Single-stranded DNA-binding protein, mitochondrial (At4g11060) in Arabidopsis thaliana

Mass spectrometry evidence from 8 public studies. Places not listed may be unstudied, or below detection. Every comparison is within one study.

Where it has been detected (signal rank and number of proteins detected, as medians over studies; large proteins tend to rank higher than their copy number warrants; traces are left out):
• cultured cells [no. 2500 of 4700 (2 studies, 1600 to 3500)]
• whole plant [no. 4200 of 10000 (1 study)]
• seedling [no. 3700 of 6800 (1 study)]
• seed [no. 4900 of 7800 (1 study)]

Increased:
• leaves of mature rosette of Arabidopsis thaliana | ciaf1-1 mutant vs wild type Col-0 | 1.4x (n=2)
• 8-day-old dark-grown seedlings of Arabidopsis thaliana | lon1-1 mutant vs wild type Col-0 | 3x (n=3)

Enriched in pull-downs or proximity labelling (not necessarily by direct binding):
• anti-HA pull-downs from mitochondria purified from Arabidopsis thaliana | mtIF3-HA pull-down vs wild-type control pull-down | quantified only in mtIF3-HA (n=2)